Chlamydomonas reinhardtii Superoxide dismutase [Mn], mitochondrial (SODA)

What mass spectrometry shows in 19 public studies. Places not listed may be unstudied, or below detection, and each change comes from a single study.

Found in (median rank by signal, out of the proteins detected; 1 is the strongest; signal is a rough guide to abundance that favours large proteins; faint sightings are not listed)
- cultured cells | no. 370 of 2600 (18 studies, middle half 310 to 620)

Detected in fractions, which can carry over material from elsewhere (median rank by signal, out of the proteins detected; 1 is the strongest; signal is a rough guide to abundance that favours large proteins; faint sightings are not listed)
- cultured cells, culture medium | no. 81 of 690 (1 study)
- cilia | no. 270 of 940 (1 study)